PNN (Pinin), Bos taurus

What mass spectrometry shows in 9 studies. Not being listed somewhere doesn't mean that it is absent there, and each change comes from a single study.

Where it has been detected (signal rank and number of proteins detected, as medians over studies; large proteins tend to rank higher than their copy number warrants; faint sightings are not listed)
  MDBK cells [rank 720 of 3100 (1 study)]
  MDBK cells (Bos taurus with Caprine alphaherpesvirus 1) [rank 780 of 3100 (1 study)]
  granulosa cells [rank 1000 of 4100 (1 study)]
  testis [rank 1100 of 4400 (1 study)]
  blastocyst [rank 870 of 2200 (2 studies, 770 to 980)]
  anterior pituitary [rank 1200 of 3800 (1 study)]
  myoblasts [rank 2000 of 4800 (1 study)]
  cumulus cells [rank 1500 of 2100 (1 study)]
  arcuate nucleus [rank 2800 of 4300 (1 study)]